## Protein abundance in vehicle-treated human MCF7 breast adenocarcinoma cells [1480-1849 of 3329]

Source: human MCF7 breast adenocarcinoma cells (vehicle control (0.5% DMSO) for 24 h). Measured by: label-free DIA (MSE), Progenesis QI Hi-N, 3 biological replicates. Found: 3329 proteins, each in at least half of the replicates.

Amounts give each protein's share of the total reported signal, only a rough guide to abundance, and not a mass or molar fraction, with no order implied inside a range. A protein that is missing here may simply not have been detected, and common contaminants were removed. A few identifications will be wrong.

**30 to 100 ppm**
ABCA5 (Cholesterol transporter ABCA5); ABCF3 (ATP-binding cassette sub-family F member 3); ABO (Histo-blood group ABO system transferase); ACAA2 (3-ketoacyl-CoA thiolase, mitochondrial); ACACB (Acetyl-CoA carboxylase 2); ACOT9 (Acyl-coenzyme A thioesterase 9, mitochondrial); ACTN3 (Alpha-actinin-3); ADGRB2 (Adhesion G protein-coupled receptor B2); ADGRL1 (Adhesion G protein-coupled receptor L1).
AFG2A (ATPase family gene 2 protein homolog A); AGBL3 (Cytosolic carboxypeptidase 3); AIPL1 (Aryl-hydrocarbon-interacting protein-like 1); AKR1C3 (Aldo-keto reductase family 1 member C3); AKT1 (RAC-alpha serine/threonine-protein kinase); ALCAM (CD166 antigen); ALG5 (Dolichyl-phosphate beta-glucosyltransferase); ANKRD26 (Ankyrin repeat domain-containing protein 26); ANKRD28 (Serine/threonine-protein phosphatase 6 regulatory ankyrin repeat subunit A).
ANKS3 (Ankyrin repeat and SAM domain-containing protein 3); ANXA6 (Annexin A6); AP2B1 (AP-2 complex subunit beta); AP2S1 (AP-2 complex subunit sigma); ARAP1 (Arf-GAP with Rho-GAP domain, ANK repeat and PH domain-containing protein 1); ARFGAP1 (ADP-ribosylation factor GTPase-activating protein 1); ARFIP1 (Arfaptin-1); ARHGAP32 (Rho GTPase-activating protein 32); ARPC1A (Actin-related protein 2/3 complex subunit 1A).
ARRB1 (Beta-arrestin-1); ARSL (Arylsulfatase L); ATG3 (Ubiquitin-like-conjugating enzyme ATG3); ATG4C (Cysteine protease ATG4C); ATP2A2 (Sarcoplasmic/endoplasmic reticulum calcium ATPase 2); ATP2B1 (Plasma membrane calcium-transporting ATPase 1); ATP8B1 (Phospholipid-transporting ATPase IC); AVIL (Advillin); BAG5 (BAG family molecular chaperone regulator 5).
BATF2 (Basic leucine zipper transcriptional factor ATF-like 2); BCAR1 (Breast cancer anti-estrogen resistance protein 1); BCLAF1 (Bcl-2-associated transcription factor 1); BICD1 (Protein bicaudal D homolog 1); BLTP3B (Bridge-like lipid transfer protein family member 3B); BMS1 (Ribosome biogenesis protein BMS1 homolog); BRD9 (Bromodomain-containing protein 9); CAND2 (Cullin-associated NEDD8-dissociated protein 2); CARMIL3 (Capping protein, Arp2/3 and myosin-I linker protein 3).
CASP8AP2 (CASP8-associated protein 2); CASS4 (Cas scaffolding protein family member 4); CBL (E3 ubiquitin-protein ligase CBL); CBR1 (Carbonyl reductase [NADPH] 1); CBS (Cystathionine beta-synthase); CCNJL (Cyclin-J-like protein); CCT6B (T-complex protein 1 subunit zeta-2); CD5 (T-cell surface glycoprotein CD5); CDC5L (Cell division cycle 5-like protein).
CDH9 (Cadherin-9); CDK5RAP2 (CDK5 regulatory subunit-associated protein 2); CEP152 (Centrosomal protein of 152 kDa); CFAP57 (Cilia- and flagella-associated protein 57); CFAP74 (Cilia- and flagella-associated protein 74); CHD3 (Chromodomain-helicase-DNA-binding protein 3); CHPF (Chondroitin sulfate synthase 2); CHTF18 (Chromosome transmission fidelity protein 18 homolog); CISD1 (CDGSH iron-sulfur domain-containing protein 1).
CKMT1A (Creatine kinase U-type, mitochondrial); CKMT2 (Creatine kinase S-type, mitochondrial); CLASP2 (CLIP-associating protein 2); CMBL (Carboxymethylenebutenolidase homolog); CNGB1 (Cyclic nucleotide-gated channel beta-1); COL12A1 (Collagen alpha-1(XII) chain); COPS5 (COP9 signalosome complex subunit 5); CPSF1 (Cleavage and polyadenylation specificity factor subunit 1); CRNKL1 (Crooked neck-like protein 1).
CSTF3 (Cleavage stimulation factor subunit 3); DARS2 (Aspartate--tRNA ligase, mitochondrial); DCDC2 (Doublecortin domain-containing protein 2); DDX11/DDX12P (ATP-dependent DNA helicase DDX11); DDX60L (Probable ATP-dependent RNA helicase DDX60-like); DENND5A (DENN domain-containing protein 5A); DERL1 (Derlin-1); DHRS1 (Dehydrogenase/reductase SDR family member 1); DHX29 (ATP-dependent RNA helicase DHX29).
DHX32 (Putative pre-mRNA-splicing factor ATP-dependent RNA helicase DHX32); DKC1 (H/ACA ribonucleoprotein complex subunit DKC1); DLAT (Dihydrolipoyllysine-residue acetyltransferase component of pyruvate dehydrogenase complex, mitochondrial); DLG1 (Disks large homolog 1); DNAH2 (Dynein heavy chain 2_ axonemal); DOCK2 (Dedicator of cytokinesis protein 2); DOCK6 (Dedicator of cytokinesis protein 6); DPP9 (Dipeptidyl peptidase 9); DUOX1 (Dual oxidase 1).
DUOX2 (Dual oxidase 2); DYNC1LI2 (Cytoplasmic dynein 1 light intermediate chain 2); DZIP1 (Cilium assembly protein DZIP1); EDNRA (Endothelin-1 receptor); EFCAB14 (EF-hand calcium-binding domain-containing protein 14); EFHC2 (EF-hand domain-containing family member C2); EIF2AK4 (eIF-2-alpha kinase GCN2); EIF2S1 (Eukaryotic translation initiation factor 2 subunit 1); ELAC2 (Zinc phosphodiesterase ELAC protein 2).
ENO2 (Gamma-enolase); ENPP1 (Ectonucleotide pyrophosphatase/phosphodiesterase family member 1); ENTPD6 (Ectonucleoside triphosphate diphosphohydrolase 6); EPB41L1 (Band 4.1-like protein 1); EPHA2 (Ephrin type-A receptor 2); EPN1 (Epsin-1); EPS8L1 (Epidermal growth factor receptor kinase substrate 8-like protein 1); EPX (Eosinophil peroxidase); EXOSC10 (Exosome complex component 10).
FLII (Protein flightless-1 homolog); FLOT1 (Flotillin-1); FLOT2 (Flotillin-2); FLRT3 (Leucine-rich repeat transmembrane protein FLRT3); FLT4 (Vascular endothelial growth factor receptor 3); FPGS (Folylpolyglutamate synthase, mitochondrial); GAA (Lysosomal alpha-glucosidase); GABRA6 (Gamma-aminobutyric acid receptor subunit alpha-6); GCC2 (GRIP and coiled-coil domain-containing protein 2).
GLB1 (Beta-galactosidase); GLMN (Glomulin); GNPTAB (N-acetylglucosamine-1-phosphotransferase subunits alpha/beta); GOLGA5 (Golgin subfamily A member 5); GOLGB1 (Golgin subfamily B member 1); GOLPH3 (Golgi phosphoprotein 3); GRID1 (Glutamate receptor ionotropic, delta-1); GSK3B (Glycogen synthase kinase-3 beta); GTDC1 (tRNA-queuosine alpha-mannosyltransferase).
GUSB (Beta-glucuronidase); H2AZ1/H2AZ2 (Histone H2A.Z); HARS2 (Histidine--tRNA ligase, mitochondrial); HAUS7 (HAUS augmin-like complex subunit 7); HEBP2 (Heme-binding protein 2); HEG1 (Protein HEG homolog 1); HERC2 (E3 ubiquitin-protein ligase HERC2); HID1 (Protein HID1); HK3 (Hexokinase-3).
HMMR (Hyaluronan mediated motility receptor); HSP90AB2P (Putative heat shock protein HSP 90-beta 2); HSPA4L (Heat shock 70 kDa protein 4L); HYPK (Huntingtin-interacting protein K); IKZF3 (Zinc finger protein Aiolos); IL1RAPL1 (Interleukin-1 receptor accessory protein-like 1); INPP5F (Phosphatidylinositide phosphatase SAC2); INTS8 (Integrator complex subunit 8); IRS4 (Insulin receptor substrate 4).
ISOC2 (Isochorismatase domain-containing protein 2); ITGAV (Integrin alpha-V); ITSN2 (Intersectin-2); KAT6B (Histone acetyltransferase KAT6B); KDM5A (Lysine-specific demethylase 5A); KIAA0319L (Dyslexia-associated protein KIAA0319-like protein); KIF13B (Kinesin-like protein KIF13B); KIF5C (Kinesin heavy chain isoform 5C); KMT2E (Inactive histone-lysine N-methyltransferase 2E).
KPNA3 (Importin subunit alpha-4); LAD1 (Ladinin-1); LAMP1 (Lysosome-associated membrane glycoprotein 1); LGALS3 (Galectin-3); LIMS4 (LIM and senescent cell antigen-like-containing domain protein); LPIN2 (Phosphatidate phosphatase LPIN2); LRRC53 (Leucine-rich repeat-containing protein 53); LSG1 (Large subunit GTPase 1 homolog); LSR (Lipolysis-stimulated lipoprotein receptor).
LYPLA2 (Acyl-protein thioesterase 2); MACO1 (Macoilin); MACROH2A2 (Core histone macro-H2A.2); MAGED2 (Melanoma-associated antigen D2); MAP3K15 (Mitogen-activated protein kinase kinase kinase 15); MAP4K2 (Mitogen-activated protein kinase kinase kinase kinase 2); MAPK1 (Mitogen-activated protein kinase 1); MAPK12 (Mitogen-activated protein kinase 12); MARCKS (Myristoylated alanine-rich C-kinase substrate).
MAST3 (Microtubule-associated serine/threonine-protein kinase 3); MAVS (Mitochondrial antiviral-signaling protein); MCM2 (DNA replication licensing factor MCM2); MESD (LRP chaperone MESD); MMP2 (72 kDa type IV collagenase); MPDU1 (Mannose-P-dolichol utilization defect 1 protein); MPHOSPH10 (U3 small nucleolar ribonucleoprotein protein MPP10); MROH1 (Maestro heat-like repeat-containing protein family member 1); MRPS31 (Small ribosomal subunit protein mS31).
MRRF (Ribosome-recycling factor, mitochondrial); MST1L (Putative macrophage stimulating 1-like protein); MVP (Major vault protein); MYH6 (Myosin-6); MYH7 (Myosin-7); MYH8 (Myosin-8); MYL1 (Myosin light chain 1/3, skeletal muscle isoform); MYLK2 (Myosin light chain kinase 2, skeletal/cardiac muscle); MYO1D (Unconventional myosin-Id).
MYO1E (Unconventional myosin-Ie); MYO1F (Unconventional myosin-If); MYO1H (Unconventional myosin-Ih); MYO3A (Myosin-IIIa); MYO5A (Unconventional myosin-Va); MYO7B (Unconventional myosin-VIIb); MYO9B (Unconventional myosin-IXb); NAA15 (N-alpha-acetyltransferase 15, NatA auxiliary subunit); NASP (Nuclear autoantigenic sperm protein).
NEDD4 (E3 ubiquitin-protein ligase NEDD4); NKRF (NF-kappa-B-repressing factor); NOP2 (28S rRNA (cytosine(4447)-C(5))-methyltransferase); NPEPL1 (Probable aminopeptidase NPEPL1); NPLOC4 (Nuclear protein localization protein 4 homolog); NRCAM (Neuronal cell adhesion molecule); NSA2 (Ribosome biogenesis protein NSA2 homolog); NT5E (5'-nucleotidase); NTMT1 (N-terminal Xaa-Pro-Lys N-methyltransferase 1).
NUP155 (Nuclear pore complex protein Nup155); NUP160 (Nuclear pore complex protein Nup160); NUP210 (Nuclear pore membrane glycoprotein 210); NUP88 (Nuclear pore complex protein Nup88); NVL (Nuclear valosin-containing protein-like); NXF1 (Nuclear RNA export factor 1); OBSL1 (Obscurin-like protein 1); ODF2 (Outer dense fiber protein 2); OGA (Protein O-GlcNAcase).
OSBPL8 (Oxysterol-binding protein-related protein 8); PABPC1L2A (Polyadenylate-binding protein 1-like 2); PAPOLG (Poly(A) polymerase gamma); PAQR6 (Membrane progestin receptor delta); PARD3 (Partitioning defective 3 homolog); PARP14 (Protein mono-ADP-ribosyltransferase PARP14); PBDC1 (Protein PBDC1); PCK1 (Phosphoenolpyruvate carboxykinase, cytosolic [GTP]); PCLO (Protein piccolo).
PCYOX1 (Prenylcysteine oxidase 1); PDCL3 (Phosducin-like protein 3); PDHB (Pyruvate dehydrogenase E1 component subunit beta, mitochondrial); PDPR (Pyruvate dehydrogenase phosphatase regulatory subunit, mitochondrial); PHKB (Phosphorylase b kinase regulatory subunit beta); PHLDB1 (Pleckstrin homology-like domain family B member 1); PHLDB2 (Pleckstrin homology-like domain family B member 2); PI4K2A (Phosphatidylinositol 4-kinase type 2-alpha); PIK3C2A (Phosphatidylinositol 4-phosphate 3-kinase C2 domain-containing subunit alpha).
PIK3CB (Phosphatidylinositol 4,5-bisphosphate 3-kinase catalytic subunit beta isoform); PKN2 (Serine/threonine-protein kinase N2); PLEKHG4 (Puratrophin-1); PLS3 (Plastin-3); PMPCB (Mitochondrial-processing peptidase subunit beta); POLD1 (DNA polymerase delta catalytic subunit); POLK (DNA polymerase kappa); PPAT (Amidophosphoribosyltransferase); PPFIBP2 (Liprin-beta-2).
PPIL1 (Peptidyl-prolyl cis-trans isomerase-like 1); PPP1R13B (Apoptosis-stimulating of p53 protein 1); PPP2R5D (Serine/threonine-protein phosphatase 2A 56 kDa regulatory subunit delta isoform); PPP6C (Serine/threonine-protein phosphatase 6 catalytic subunit); PRPF3 (U4/U6 small nuclear ribonucleoprotein Prp3); PTPRD (Receptor-type tyrosine-protein phosphatase delta); PTPRF (Receptor-type tyrosine-protein phosphatase F); PTPRK (Receptor-type tyrosine-protein phosphatase kappa); PTPRM (Receptor-type tyrosine-protein phosphatase mu).
PTPRS (Receptor-type tyrosine-protein phosphatase S); PXDN (Peroxidasin homolog); RAB25 (Ras-related protein Rab-25); RAB39B (Ras-related protein Rab-39B); RAB3C (Ras-related protein Rab-3C); RAB5B (Ras-related protein Rab-5B); RAD23A (UV excision repair protein RAD23 homolog A); RAP2C (Ras-related protein Rap-2c); REV3L (DNA-directed DNA polymerase).
RHOG (Rho-related GTP-binding protein RhoG); RPF2 (Ribosome production factor 2 homolog); RPL21 (Large ribosomal subunit protein eL21); RPL35A (Large ribosomal subunit protein eL33); RPL37A (Large ribosomal subunit protein eL43); RPRD1A (Regulation of nuclear pre-mRNA domain-containing protein 1A); RRP1 (Ribosomal RNA processing protein 1 homolog A); RTN3 (Reticulon-3); SAMD15 (Sterile alpha motif domain-containing protein 15).
SART3 (Spliceosome associated factor 3, U4/U6 recycling protein); SBDS (Ribosome maturation protein SBDS); SBF1 (Myotubularin-related protein 5); SCARF2 (Scavenger receptor class F member 2); SCRN1 (Secernin-1); SDHB (Succinate dehydrogenase [ubiquinone] iron-sulfur subunit, mitochondrial); SEL1L3 (Protein sel-1 homolog 3); SEMA3F (Semaphorin-3F); SEMA4G (Semaphorin-4G).
SERPINB8 (Serpin B8); SERPINI2 (Serpin I2); SETD5 (Histone-lysine N-methyltransferase SETD5); SF3B6 (Splicing factor 3B subunit 6); SGPL1 (Sphingosine-1-phosphate lyase 1); SHTN1 (Shootin-1); SIRT2 (NAD-dependent protein deacetylase sirtuin-2); SLAIN2 (SLAIN motif-containing protein 2); SLC12A2 (Solute carrier family 12 member 2).
SLC25A3 (Solute carrier family 25 member 3); SLC27A4 (Long-chain fatty acid transport protein 4); SLC44A2 (Choline transporter-like protein 2); SLMAP (Sarcolemmal membrane-associated protein); SLTM (SAFB-like transcription modulator); SMARCC2 (SWI/SNF complex subunit SMARCC2); SMARCD3 (SWI/SNF-related matrix-associated actin-dependent regulator of chromatin subfamily D member 3); SMC4 (Structural maintenance of chromosomes protein 4); SNRNP40 (U5 small nuclear ribonucleoprotein 40 kDa protein).
SNRNP70 (U1 small nuclear ribonucleoprotein 70 kDa); SNTB1 (Beta-1-syntrophin); SON (Protein SON); SPCS1 (Microsomal signal peptidase 12 kDa subunit); SPG11 (Spatacsin); SPIRE2 (Protein spire homolog 2); SQLE (Squalene monooxygenase); SREBF1 (Sterol regulatory element-binding protein 1); SRF (Serum response factor).
SRXN1 (Sulfiredoxin-1); STC2 (Stanniocalcin-2); STX16 (Syntaxin-16); SUN1 (SUN domain-containing protein 1); SYAP1 (Synapse-associated protein 1); TACC3 (Transforming acidic coiled-coil-containing protein 3); TBC1D30 (TBC1 domain family member 30); TBCD (Tubulin-specific chaperone D); TCF25/ZNF625 (Ribosome quality control complex subunit TCF25).
TDRD5 (Tudor domain-containing protein 5); TENT5D (Terminal nucleotidyltransferase 5D); THEMIS (Protein THEMIS); THOC2 (THO complex subunit 2); THOP1 (Thimet oligopeptidase); TKFC (Triokinase/FMN cyclase); TMEM161A (Transmembrane protein 161A); TNKS2 (Poly [ADP-ribose] polymerase tankyrase-2); TNS3 (Tensin-3).
TOMM22 (Mitochondrial import receptor subunit TOM22 homolog); TONSL (Tonsoku-like protein); TPX2 (Targeting protein for Xklp2); TRAPPC10 (Trafficking protein particle complex subunit 10); TRIM17 (E3 ubiquitin-protein ligase TRIM17); TRIP12 (E3 ubiquitin-protein ligase TRIP12); TRPM6 (Transient receptor potential cation channel subfamily M member 6); TRRAP (Transformation/transcription domain-associated protein); TSC22D2 (TSC22 domain family protein 2).
TSFM (Elongation factor Ts, mitochondrial); TST (Thiosulfate sulfurtransferase); TUT7 (Terminal uridylyltransferase 7); TXLNA (Alpha-taxilin); TXNL1 (Thioredoxin-like protein 1); TXNRD2 (Thioredoxin reductase 2, mitochondrial); UBE2C (Ubiquitin-conjugating enzyme E2 C); UBE3A (Ubiquitin-protein ligase E3A); UBE4B (Ubiquitin conjugation factor E4 B).
UBR3 (E3 ubiquitin-protein ligase UBR3); UBR4 (E3 ubiquitin-protein ligase UBR4); UPF2 (Regulator of nonsense transcripts 2); USO1 (General vesicular transport factor p115); USP40 (Ubiquitin carboxyl-terminal hydrolase 40); VAV2 (Guanine nucleotide exchange factor VAV2); VDAC3 (Non-selective voltage-gated ion channel VDAC3); VIRMA (Protein virilizer homolog); VKORC1L1 (Vitamin K epoxide reductase complex subunit 1-like protein 1).
VPS35L (VPS35 endosomal protein-sorting factor-like); VWDE (von Willebrand factor D and EGF domain-containing protein); WDR11 (WD repeat-containing protein 11); WDR43 (WD repeat-containing protein 43); WDR64 (WD repeat-containing protein 64); WDR97 (WD repeat-containing protein 97); YJEFN3 (YjeF N-terminal domain-containing protein 3); ZC3H18 (Zinc finger CCCH domain-containing protein 18); ZMAT2 (Zinc finger matrin-type protein 2).
ZMYM1 (Zinc finger MYM-type protein 1); ZNF521 (Zinc finger protein 521); ZNF532 (Zinc finger protein 532); ZNF562 (Zinc finger protein 562); ZNF718 (Zinc finger protein 718); ZNF888 (Zinc finger protein 888); ZNFX1 (NFX1-type zinc finger-containing protein 1); ZNRD2 (Protein ZNRD2); ZSCAN20 (Zinc finger and SCAN domain-containing protein 20).
ZYX (Zyxin).